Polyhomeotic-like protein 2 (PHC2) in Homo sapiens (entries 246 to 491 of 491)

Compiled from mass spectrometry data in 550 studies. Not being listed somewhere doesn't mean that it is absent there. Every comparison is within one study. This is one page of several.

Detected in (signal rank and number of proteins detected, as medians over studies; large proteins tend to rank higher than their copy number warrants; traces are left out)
  iPSC-derived cardiac cells: #3800 of 6800 (1 study)
  RS4;11 cells: #3500 of 5800 (1 study)
  foreskin fibroblasts: #4400 of 9000 (1 study)
  HaCaT cells (Homo sapiens with Human alphaherpesvirus 1): #3500 of 5800 (1 study)
  A549-ACE2 cells (Homo sapiens with Severe acute respiratory syndrome coronavirus 2): #3500 of 5700 (2 studies, 3400 to 3600)
  TEX cells: #3800 of 6800 (1 study)
  HPAF-II cells: #3200 of 4900 (1 study)
  MCF10A cells: #3900 of 7200 (5 studies, 2200 to 4400)
  aortic endothelial cells: #4300 of 8600 (1 study)
  iPSC-derived dopaminergic neurons: #4400 of 8800 (1 study)
  MCF7 cells: #4100 of 7800 (10 studies, middle half 3900 to 4700)
  AML blasts: #3300 of 5000 (1 study)
  breast tumor: #3500 of 5700 (2 studies, 2900 to 4100)
  urothelial cells: #4100 of 7500 (1 study)
  mesangial cells: #3900 of 6800 (1 study)
  HL-60 cells: #3600 of 5600 (2 studies, 3400 to 3700)
  HLE-B3 cells: #3200 of 4600 (1 study)
  U2OS cells: #4000 of 7000 (10 studies, middle half 3300 to 4200)
  HFFF-TERT fibroblasts: #4000 of 6900 (2 studies, 3500 to 4400)
  blood outgrowth endothelial cells: #4400 of 8300 (1 study)
  iPSC-derived cardiomyocytes: #5000 of 11000 (1 study)
  neutrophils: #3400 of 5000 (1 study)
  CD4+ T cells: #4200 of 7700 (1 study)
  liver endothelial cells: #4400 of 8400 (1 study)
  colon organoids: #4200 of 7500 (1 study)
  kidney tubular epithelial cells: #4600 of 9200 (1 study)
  ME-1 cells: #3700 of 5800 (1 study)
  HFFF-TERT fibroblasts (Homo sapiens with Vaccinia virus): #4000 of 6900 (2 studies, 3800 to 4300)
  cortical organoids: #3800 of 6100 (1 study)
  KBM-7 cells: #4200 of 7500 (1 study)
  VCaP cells: #3800 of 6300 (2 studies, 3500 to 4200)
  HEK293 Flp-In cells: #4500 of 8400 (1 study)
  luminal progenitor cells: #3700 of 5800 (1 study)
  AGS cells: #3500 of 5300 (3 studies, 3500 to 3900)
  endothelial colony forming cells: #4500 of 8300 (1 study)
  HUVEC: #4500 of 8500 (3 studies, 4100 to 5600)
  dermal fibroblasts: #3900 of 6400 (3 studies, 3200 to 4100)
  articular chondrocytes: #4200 of 7200 (1 study)
  THP-1 cells (Homo sapiens with Semliki Forest virus): #3400 of 4900 (1 study)
  Mono-Mac-6 cells: #3800 of 6000 (1 study)
  NCI-H2030 cells: #3500 of 5000 (1 study)
  lung tumor: #4100 of 6800 (2 studies, 4000 to 4200)
  DU145 cells: #3800 of 6000 (1 study)
  HAP1 cells: #4200 of 7100 (9 studies, middle half 3500 to 4300)
  AC16 cells: #4000 of 6500 (2 studies, 3600 to 4400)
  pancreatic islets: #4200 of 6900 (1 study)
  cultured cancer cells: #4600 of 8300 (1 study)
  MIA PaCa-2 cells: #4200 of 6900 (4 studies, 2900 to 4900)
  HFFF2 cells (Homo sapiens with Human betaherpesvirus 5): #4200 of 6800 (1 study)
  NCI-H1568 cells: #4300 of 7200 (1 study)
  lung: #5000 of 9800 (2 studies, 4300 to 5700)
  GSC456 glioblastoma stem cells: #4200 of 7000 (1 study)
  THP-1 cells: #4000 of 6100 (3 studies, 3600 to 4200)
  pancreatic tumor: #4600 of 8200 (2 studies)
  EOL-1 cells: #3900 of 5900 (1 study)
  SW1463 cells: #4700 of 8600 (1 study)
  pericytes: #4100 of 6500 (1 study)
  naive T cells: #3800 of 5400 (1 study)
  cardiac endothelial cells: #4700 of 8400 (1 study)
  placenta barrier model: #4400 of 7200 (1 study)
  MOLM-13 cells: #3900 of 5800 (3 studies, 1600 to 4500)
  metastatic pancreatic ductal adenocarcinoma tumor: #4300 of 7000 (1 study)
  BJ-5ta cells: #4100 of 6400 (1 study)
  NB1 cells: #4700 of 8300 (2 studies, 4200 to 5200)
  T-REx-293 cells: #4900 of 8900 (1 study)
  HFFF-TERT fibroblasts (Homo sapiens with Human betaherpesvirus 5): #4100 of 6200 (1 study)
  22Rv1 cells: #4300 of 6700 (3 studies, 2900 to 4300)
  osteoblasts: #4400 of 7100 (1 study)
  OECM-1 cells: #4300 of 6700 (1 study)
  pancreas: #4200 of 6300 (2 studies, 4100 to 4200)
  iPSC-derived endothelial cells: #4300 of 6700 (1 study)
  cultured adipocytes: #4100 of 6000 (1 study)
  MM.1S cells: #4200 of 6100 (4 studies, 3200 to 5500)
  U1 cells (Homo sapiens with Human immunodeficiency virus 1): #4300 of 6400 (1 study)
  kidney tubulointerstitium: #4400 of 6800 (1 study)
  iPSC-derived midbrain dopaminergic neurons: #4400 of 6800 (2 studies, 4300 to 4600)
  KG-1 cells: #4200 of 6000 (1 study)
  HFFF2 cells: #4400 of 6700 (1 study)
  pancreatic cancer cells: #4300 of 6300 (1 study)
  OVCAR-3 cells: #5100 of 8700 (2 studies, 3800 to 6300)
  colorectal tumor: #4900 of 8000 (2 studies, 3600 to 6200)
  Calu-3 cells: #4700 of 7400 (1 study)
  adrenal gland: #4400 of 6300 (1 study)
  NCI-H929 cells: #5200 of 8500 (1 study)
  retinal pigment epithelium: #4800 of 7100 (1 study)
  HMy2.C1R cells: #5100 of 7700 (1 study)
  JJN-3 cells: #5400 of 8400 (1 study)
  BT-20 cells: #5300 of 8100 (1 study)
  MCF7 and T47D cells: #5100 of 7400 (1 study)
  ovarian tumor: #6000 of 8900 (1 study)
  head and neck squamous cell carcinoma tumor: #6300 of 9200 (1 study)

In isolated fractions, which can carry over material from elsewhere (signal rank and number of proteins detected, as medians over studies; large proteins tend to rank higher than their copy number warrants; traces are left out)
  HCT116 cells, nucleus: #640 of 2300 (1 study)
  HEK293 cells, chromatin: #1000 of 4500 (1 study)
  HEK293F cells, nucleus: #1200 of 5100 (1 study)
  HEK293 cells, Sarkosyl-soluble fraction: #1000 of 3300 (1 study)
  engineered vascular tissue, ECM-enriched extract (guanidine): #2200 of 7800 (1 study)

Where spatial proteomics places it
  nucleus: NCI-H1975 cells, NCI-H2009 cells, liver, HEK293 cells, SGBS adipocytes
  chromatin: U2OS cells, THP-1 cells, A549 cells
  high-density nucleosol, including ribosome: HCC827 cells, MCF7 cells, NCI-H322 cells, U251 cells

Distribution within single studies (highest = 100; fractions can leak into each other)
  bone cancer cell lines 100, autonomic ganglia cancer cell lines 99, skin cancer cell lines 63, prostate cancer cell lines 61, down to biliary tract cancer cell lines 29
  HCC1187 cells 100, BT-549 cells 87, HCC70 cells 66, HCC1569 cells 58, down to SK-BR-3 cells 44
  RKO cells 100, HT-29 cells 43, induced pluripotent stem cells 32
  embryoid bodies 100, foreskin fibroblasts 67, embryonic stem cells 44
  A375 cells 100, RPMI-7951 cells 87, SK-MEL-1 cells 78, SH-4 cells 68, down to G-361 cells 27
  TT cells 100, COR-L24 cells 78, SU.86.86 cells 52, KYSE-270 cells 44
  SK-N-AS cells 100, HEK293T cells 74, Jurkat cells 57, CAL-33 cells 42
  Hep3B cells 100, HepG2 cells 96, HLF cells 91, Huh7 cells 85, down to PH5CH hepatocytes 42
  LPS141 cells 100, SK-MEL-147 cells 95, SK-MEL-2 cells 90, BLM cells 73, down to MCF7 cells 35
  SW1990 cells 100, PANC-1 cells 87, AsPC-1 cells 82, Panc 10.05 cells 74, down to MIA PaCa-2 cells 11
  Hep3B cells 100, HepG2 cells 96, HLF cells 90, Huh7 cells 85, down to PH5CM-LTb1 cells 28
  GIN31 cells 100, GIN8 cells 100, GIN28 cells 47, astrocytes 8
  OVSAHO cells 100, ES-2 cells 71, JHOC-5 cells 56, A2780 cells 49, down to IGROV1 cells 41
  fractions of neural stem cells: nucleus 100, whole 32, cytosol 21

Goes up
  22Rv1 prostate cancer cells vs benign RWPE-1 cells, both in MEM — human 22Rv1 prostate cancer cells vs human RWPE-1 benign prostate epithelial cells — 2.4× (n=3)
  NS1 G184R vs NS1 G184 virus (dsRNA-binding mutant, F103/M106 background) — human A549 cells — 1.8× (n=6)
  BT-549 triple-negative breast cancer cells vs non-tumorigenic MCF-10A cells — human BT-549 breast cancer cells vs human MCF-10A breast epithelial cells — 3× (n=9)
  colorectal cancer tumor vs adjacent normal tissue — colon tissue from colorectal cancer patients — 1.5× (n=45)
  cortical organoids (IDMA medium) vs undifferentiated iPSCs — 10-week cortical organoids differentiated from human induced pluripotent stem cells vs human induced pluripotent stem cells (UCLiOO017-A-1 line) — quantified only in IDMA organoid (n=3)
  embryoid bodies vs iPSCs — embryoid bodies differentiated from human hi12 iPSCs vs human hi12 induced pluripotent stem cells — 6.5× (n=3)
  embryoid body differentiation vs undifferentiated stem cells — embryoid bodies differentiated from human H9 embryonic stem cells vs human H9 embryonic stem cells — 2.2× (n=3)
  embryoid body differentiation vs undifferentiated stem cells — embryoid bodies differentiated from human HS980 embryonic stem cells vs human HS980 embryonic stem cells — 2.4× (n=3)
  orthochromatic stage vs polychromatophilic stage — FACS-sorted erythroid cells from in vitro differentiation of human CD34+ hematopoietic stem and progenitor cells — 3.1× (n=4)
  heat shock vs control — crude chromatin fraction of human HEK293 cells — 1.6× (n=3)
  heat shock followed by recovery vs control — crude chromatin fraction of human HEK293 cells — 1.6× (n=3)
  chronic heat stress 39 °C for 1 day vs 37 °C, wild type — human HEK293T cells — 1.6× (n=3)
  MG132 (from 2 h after infection) vs no MG132, in vaccinia virus infection at 12 h — human HFFF-TERT fibroblasts — 1.4× (n=3)
  narciclasine (24 h) vs DMSO — human HMC3 microglial cells — 1.6× (n=3)
  50 µM mitragynine (24 h) vs DMSO vehicle — human HT-29 colorectal adenocarcinoma cells — 1.8× (n=5)
  induced hepatocytes vs iPSCs, both control — induced hepatocytes differentiated from human iPSCs in culture vs human induced pluripotent stem cells — quantified only in iHep control (n=5)
  Ngn2-induced neurons (18 days) vs hiPSCs — human hiPSC-derived Ngn2-induced neurons vs human hiPSCs — 29× (n=2)
  day 1 vs day 0 of neuronal differentiation — H9 human embryonic stem cells differentiating into induced neurons by NGN2 induction — 6.1× (n=2)
  day 2 vs day 0 of neuronal differentiation — H9 human embryonic stem cells differentiating into induced neurons by NGN2 induction — 9.3× (n=2)
  day 4 vs day 0 of neuronal differentiation — H9 human embryonic stem cells differentiating into induced neurons by NGN2 induction — 11× (n=2)
  day 6 vs day 0 of neuronal differentiation — H9 human embryonic stem cells differentiating into induced neurons by NGN2 induction — 12× (n=2); this study has 3 more such comparisons
  day 7 of neuronal induction vs undifferentiated iPSCs — human iPSC-derived cells carrying doxycycline-inducible NGN2, cultured feeder-free — 8.1× (n=3)
  day 14 of neuronal induction vs undifferentiated iPSCs — human iPSC-derived cells carrying doxycycline-inducible NGN2, cultured feeder-free — 7.4× (n=3)
  iPSC-derived endothelial cells (day 21) vs undifferentiated iPSCs — human iPSC-derived endothelial cells vs human induced pluripotent stem cells — 2.8× (n=3)
  day 17 of differentiation vs day 0 — human induced pluripotent stem cells differentiated into keratinocytes in culture — 3.8× (n=5)
  day 3 vs day 0 of doxycycline-induced NGN3 differentiation — human NGN3-inducible iPSC-derived neurons (NGN3m line) differentiated in culture — quantified only in Day 3 (n=3)
  day 5 vs day 0 of doxycycline-induced NGN3 differentiation — human NGN3-inducible iPSC-derived neurons (NGN3m line) differentiated in culture — quantified only in Day 5 (n=3)
  day 4 of differentiation vs day 0 iPSCs — human Ff-I01 iPSCs differentiated into hepatocyte-like cells in 2D culture — 2.3× (n=2)
  day 7 of differentiation vs day 0 iPSCs — human Ff-I01 iPSCs differentiated into hepatocyte-like cells in 2D culture — 6.8× (n=3)
  day 9 of differentiation vs day 0 iPSCs — human Ff-I01 iPSCs differentiated into hepatocyte-like cells in 2D culture — 6.5× (n=3)
  day 11 of differentiation vs day 0 iPSCs — human Ff-I01 iPSCs differentiated into hepatocyte-like cells in 2D culture — 6.3× (n=3); this study has 3 more such comparisons
  chronic BRAF-inhibitor resistant vs parental, both DMSO-treated — human K029A melanoma cells — 1.3× (n=3)
  PMA vs untreated, in SNORD98-inactivated cells — human K562 cells with SNORD98 gene inactivated — 1.6× (n=4)
  PUM2 siRNA vs non-targeting siRNA — human KGN granulosa tumor cells — 1.5× (n=3)
  lymphocyte-rich hepatocellular carcinoma vs adjacent normal tissue — formalin-fixed paraffin-embedded liver tissue from patients with hepatocellular carcinoma — 1.8× (n=13)
  large cell neuroendocrine carcinoma vs adenocarcinoma — early-stage non-small cell lung cancer tumours — 1.5× (n=10)
  MDA-MB-231 triple-negative breast cancer cells vs non-tumorigenic MCF-10A cells — human MDA-MB-231 breast cancer cells vs human MCF-10A breast epithelial cells — 5.1× (n=9)
  PC3 prostate cancer cells vs benign RWPE-1 cells, both in MEM — human PC3 prostate cancer cells vs human RWPE-1 benign prostate epithelial cells — 3.8× (n=3)
  differentiated vs undifferentiated, wild type — human SH-SY5Y neuroblastoma cells — 1.8× (n=3)
  1 day vs 0 min of differentiation — human pluripotent stem cells differentiating into cerebral organoids — 1.7× (n=4)
  4 days vs 0 min of differentiation — human pluripotent stem cells differentiating into cerebral organoids — 4.6× (n=4)
  8 days vs 0 min of differentiation — human pluripotent stem cells differentiating into cerebral organoids — 4.9× (n=4)
  SW620 vs SW480 cells — human SW620 colorectal adenocarcinoma cells vs human SW480 colorectal adenocarcinoma cells — 1.3× (n=3)
  2% DMSO vs N2B27 medium without DMSO — human naive pluripotent stem cells differentiated in 2D culture toward trophectoderm — 2.1×

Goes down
  osteogenic induction for 14 days vs growth medium (day 0), control shRNA cells — human ASC/TERT1 adipose-derived mesenchymal stem cells carrying a control shRNA vector — 1.9× (n=3)
  EBV infection (4 days) vs uninfected — primary B cells isolated from human peripheral blood and cultured — 1.5× (n=3)
  EBV infection (7 days) vs uninfected — primary B cells isolated from human peripheral blood and cultured — 1.6× (n=3)
  EBV infection (14 days) vs uninfected — primary B cells isolated from human peripheral blood and cultured — 1.9× (n=3)
  EBV infection (28 days) vs uninfected — primary B cells isolated from human peripheral blood and cultured — 2.2× (n=3)
  24 h after induction vs uninduced, both DMSO vehicle — chromatin fraction of human BLaER1 cells — 1.6× (n=3)
  SARS-CoV-2 infection (24 h) vs mock — human Calu-3 cells — 1.4× (n=3)
  differentiated cells vs stem cells — differentiated epithelial cells of human colon organoids grown in vitro vs stem cells of human colon organoids grown in vitro — 1.7× (n=3)
  BRG1 knockout after 8 months vs early time point — human HCT116 colorectal cancer cells — 1.5× (n=2)
  Tim8b knockout vs wild type, both untreated — human HEK293 cells — 1.6× (n=3)
  14 days on 2D polystyrene vs day 0 — CD34-positive hematopoietic stem cells from mobilized peripheral blood of healthy donors, expanded in vitro — 2.4× (n=4)
  14 days on 3D PDMS scaffolds vs day 0 — CD34-positive hematopoietic stem cells from mobilized peripheral blood of healthy donors, expanded in vitro — 2.2× (n=4)
  vaccinia virus 18 h vs 18 h mock — human HFFF-TERT fibroblasts — 1.4× (n=3)
  MVA infection (12 h) vs mock-infected — human HFFF-TERT telomerase-immortalised foreskin fibroblasts — 1.7× (n=2)
  MVA infection (18 h) vs mock-infected — human HFFF-TERT telomerase-immortalised foreskin fibroblasts — 1.6× (n=2)
  MVA infection with cytosine arabinoside (18 h) vs mock-infected — human HFFF-TERT telomerase-immortalised foreskin fibroblasts — 1.8× (n=2)
  Zika virus infection vs mock, in empty-vector control cells — human Huh7.5 hepatoma cells transduced with lentivirus — 2× (n=4)
  iPSC 201B7 vs parental dermal fibroblasts — human induced pluripotent stem cells 201B7 vs human dermal fibroblasts HDF1388 in culture — quantified only in Fibroblasts (n=3)
  basal-out suspension culture vs Matrigel culture, both in differentiation medium for 6 days — human jejunal enteroids derived from adult stem cells — 2.1× (n=4)
  apical-out suspension culture vs Matrigel culture, both in differentiation medium for 6 days — human jejunal enteroids derived from adult stem cells — 6.3× (n=4)
  differentiation day 1 (24 h) vs proliferating myoblasts (day -1) — immortalized human KM155C25 skeletal muscle satellite cells — 1.3× (n=3)
  differentiation day 2 (48 h) vs proliferating myoblasts (day -1) — immortalized human KM155C25 skeletal muscle satellite cells — 1.5× (n=3)
  differentiation day 3 (72 h) vs proliferating myoblasts (day -1) — immortalized human KM155C25 skeletal muscle satellite cells — 1.6× (n=3)
  differentiation day 4 (96 h) vs proliferating myoblasts (day -1) — immortalized human KM155C25 skeletal muscle satellite cells — 1.6× (n=3)
  10 nM R1881 vs ethanol vehicle — human LNCaP cells grown in charcoal-stripped serum medium — 1.7× (n=3)
  STARD7 shRNA knockdown vs control shRNA — human MCF7 breast cancer cells — 1.7× (n=3)
  palbociclib (7 days) vs DMSO, in serum-containing medium — human MDA-MB-231 breast cancer cells — 2× (n=2)
  palbociclib (7 days) vs DMSO, serum-free medium for the last 24 h — human MDA-MB-231 breast cancer cells — 1.9× (n=3)
  day 10 vs day 1 of differentiation, without IGF1 — primary human myotubes differentiated in culture from skeletal muscle myoblasts in serum-free medium — 2.2× (n=4)
  day 10 vs day 1 of differentiation, with IGF1 — primary human myotubes differentiated in culture from skeletal muscle myoblasts in serum-free medium — 2.8× (n=4)
  day 8 vs day 0 of neuronal induction, 2D culture — human ReNcell neural stem cells differentiated into neurons — 1.8× (n=2)
  day 18 vs day 0 of neuronal induction, 2D culture — human ReNcell neural stem cells differentiated into neurons — 2.1× (n=2)
  palbociclib alone (enlarged) vs palbociclib plus Torin1 for 6 days — human RPE1 cells arrested in G1 with palbociclib — 1.5× (n=3)
  retinoic acid (7 days) vs vehicle — human SH-SY5Y neuroblastoma cells — quantified only in vehicle 7 d (n=3)
  FT671 vs DMSO, undifferentiated — human SH-SY5Y neuroblastoma cells — 1.8× (n=3)
  500 nM decitabine vs untreated — human SKOV3-IP1 ovarian cancer cells — 3.1× (n=3)
  MVA infection (12 h) vs mock-infected (12 h) — PMA-differentiated human THP-1 macrophages — 1.3× (n=2)
  MVA infection with cytosine arabinoside (12 h) vs mock-infected (12 h) — PMA-differentiated human THP-1 macrophages — 1.4× (n=2)
  etoposide-resistant WERI-ETOR vs parental WERI-RB1 — human WERI-RB1 retinoblastoma cells — 2.3× (n=5)
  aging vs control — human WI-38 fibroblast cells — 2.5×

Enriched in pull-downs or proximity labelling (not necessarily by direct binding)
  CBX2 pull-down vs parental control — nuclear extract pull-downs from human diffuse midline glioma cells — 140× (n=3)
  CBX4 pull-down vs parental control — nuclear extract pull-downs from human diffuse midline glioma cells — 15× (n=3)
  RING1B pull-down vs IgG control, cycling cells — anti-RING1B pull-downs from human fibroblasts vs anti-IgG pull-downs from human fibroblasts — quantified only in Cycling RING1B (n=3)
  ADAR1 p110 wild-type bait vs GFP control bait, no interferon — tagged-bait pull-downs from human Flp-In T-REx 293 cells — quantified only in p110 WT untreated (n=3)
  ADAR1 p110 wild-type bait vs GFP control bait, interferon treated — tagged-bait pull-downs from human Flp-In T-REx 293 cells — quantified only in p110 WT IFN (n=3)
  anti-IGF2BP3 pull-down vs control IgG, tunicamycin — anti-IGF2BP3 or control IgG immunoprecipitates from human HCT116 cells — quantified only in IGF2BP3 tunicamycin (n=3)
  EZH2 ProtA-TurboID vs IgG control, after DMSO — human NCI-H69 small cell lung cancer cells — 3.9× (n=3)
  673A-MA probe pull-down vs DMSO no-probe control — streptavidin pull-downs from human cells with doxycycline-induced NRAS Q61R expression after 14 days of senescence induction — quantified only in 673A-MA probe (n=4)
  TurboID-TRIM52 pull-down vs TurboID-EGFP pull-down, both untreated — streptavidin pull-downs of biotinylated proteins from human RKO cells expressing TurboID-TRIM52 vs streptavidin pull-downs of biotinylated proteins from human RKO cells expressing TurboID-EGFP — 2.1× (n=3)
  TurboID-TRIM52 pull-down vs TurboID-EGFP pull-down, both with epoxomicin — streptavidin pull-downs of biotinylated proteins from human RKO cells expressing TurboID-TRIM52 vs streptavidin pull-downs of biotinylated proteins from human RKO cells expressing TurboID-EGFP — 2.6× (n=3)
  TurboID-TAp53β pull-down vs TurboID alone — streptavidin pull-downs from human U2OS Flp-In T-REx cells expressing TurboID fusions, induced with tetracycline for 24 h — quantified only in TAp53β (n=3)
  TurboID-Δ133p53β pull-down vs TurboID alone — streptavidin pull-downs from human U2OS Flp-In T-REx cells expressing TurboID fusions, induced with tetracycline for 24 h — quantified only in Δ133p53β (n=3)
  TurboID-Δ40p53α pull-down vs TurboID alone — streptavidin pull-downs from human U2OS Flp-In T-REx cells expressing TurboID fusions, induced with tetracycline for 24 h — quantified only in Δ40p53α (n=3)

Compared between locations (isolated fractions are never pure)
  nucleus vs cytosol, resting cells — Homo sapiens CD4+ T cells — 4.2× higher (n=3)
  nucleus vs cytoplasm in mock-infected cells — Homo sapiens cultured cells — quantified only in mock nucleus (n=4)
  foreskin fibroblasts vs H9 embryonic stem cells — Homo sapiens — 1.5× higher (n=3)
  nuclear vs cytoplasmic fraction, mock-infected — Homo sapiens foreskin fibroblasts — 3.4× higher (n=3)
  nuclear fraction vs cytoplasmic fraction — Homo sapiens HEK293F cells — quantified only in nucleus input (n=4)
  HepG2 cells vs PH5CH hepatocytes — Homo sapiens — 2.3× higher (n=3)
  HLE cells vs PH5CH hepatocytes — Homo sapiens — 1.6× higher (n=3)
  KURAMOCHI vs OVSAHO cells — Homo sapiens — 2.2× lower (n=6)
  CD44-negative GLAST-negative oligodendrocyte-like cells vs CD44-positive GLAST-positive astrocyte-like cells — sorted cells of the IDH1-mutant astrocytoma-derived line LGG275 after growth factor withdrawal — 2.1× higher (n=3)
  nucleus vs whole cell input — human neural stem cells — 2.8× higher (n=4)
  nucleus vs cytosol — human neural stem cells — 4.5× higher (n=4)
  PC3 vs 22RV1 cells, both vehicle controls in full medium — Homo sapiens — 1.7× higher (n=2)
  RKO cells vs iPSCs — Homo sapiens — 3.1× higher (n=3)

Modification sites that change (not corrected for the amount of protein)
  K675 acetylation (Q8IXK0): HDAC3 knockout with catalytically inactive HDAC3 vs wild type — human HAP1 cells — 1.4× higher (n=3)
  S621 phosphorylation (Q8IXK0): cisplatin for 24 h vs untreated, V5-CT45 cells — human OVCAR5 ovarian cancer cells — 3× higher (n=4)
  S701 and/or S704 phosphorylation (Q8IXK0): USP7 inhibitor (2 h) vs untreated — human retinal pigment epithelial cells — 1.6× higher (n=3)
  S701 and/or S704 phosphorylation (Q8IXK0): USP7 inhibitor (4 h) vs untreated — human retinal pigment epithelial cells — 2× higher (n=2)
  S701 and/or S704 phosphorylation (Q8IXK0): okadaic acid vs untreated — human retinal pigment epithelial cells — 1.6× higher (n=3)
  S701 and/or T709 phosphorylation (Q8IXK0): vvDD-IL2 vaccinia virus infection vs mock — human PANC-1 pancreatic carcinoma cells — 4.3× higher (n=4)
  S704 phosphorylation (Q8IXK0): Salmonella infection (30 min) vs uninfected — human HCT116 cells — 3.6× higher (n=3)
  S704 phosphorylation (Q8IXK0): Salmonella infection (2 h) vs uninfected — human HCT116 cells — 1.7× higher (n=3)
  S704 phosphorylation (Q8IXK0): Salmonella infection for 2 h vs 30 min — human HCT116 cells — 2.2× lower (n=3)
  S751 phosphorylation (Q8IXK0): 30 min anti-IgM stimulation vs unstimulated, both with DMSO solvent — human BL-2 Burkitt lymphoma cells — 2.8× higher (n=2)
  S751 phosphorylation (Q8IXK0): 10% serum (10 min) vs untreated — human BT-474 cells — 1.7× higher (n=4)
  S751 phosphorylation (Q8IXK0): 10% serum (10 min) vs untreated — human cardiac myocytes (HCM) in culture — 1.6× higher (n=4)
  S751 phosphorylation (Q8IXK0): 10% serum (10 min) vs untreated — human DLD-1 cells — 2.3× higher (n=4)
  S751 phosphorylation (Q8IXK0): 10% serum (10 min) vs untreated — human ML-1 cells — 2.1× higher (n=4)
  S751 phosphorylation (Q8IXK0): DYRK1B-SFB overexpression (doxycycline, 36 h) vs DYRK1B control line — human RPE1 epithelial cells — 1.5× higher (n=2)
  S751 phosphorylation (Q8IXK0): DYRK1A(WT)-SFB overexpression vs parental — human RPE-1 retinal pigment epithelial cells — 1.9× higher (n=4)
  S751 phosphorylation (Q8IXK0): kinase-dead DYRK1A(K188R)-SFB vs wild-type DYRK1A-SFB overexpression — human RPE-1 retinal pigment epithelial cells — 1.9× lower (n=4)
  T218 phosphorylation (Q8IXK0): 10% serum (10 min) vs untreated — human cardiac myocytes (HCM) in culture — 2.5× lower (n=4)
  T618 and/or S621 phosphorylation (Q8IXK0): 2 µM rosiglitazone vs solvent control — differentiated human SGBS adipocytes at day 12 — 1.9× higher (n=4)
  T618 and/or S621 phosphorylation (Q8IXK0): differentiated adipocytes (solvent) vs preadipocytes — differentiated human SGBS adipocytes at day 12 vs human SGBS preadipocytes — 3.8× lower (n=4)
  T619 phosphorylation (Q8IXK0): 10% serum (10 min) vs untreated — human DLD-1 cells — 44× higher (n=4)
  T619 phosphorylation (Q8IXK0): cisplatin for 24 h vs untreated, V5 control cells — human OVCAR5 ovarian cancer cells — 3.6× higher (n=4)
  T619 phosphorylation (Q8IXK0): cisplatin for 24 h vs untreated, V5-CT45 cells — human OVCAR5 ovarian cancer cells — 2.4× higher (n=4)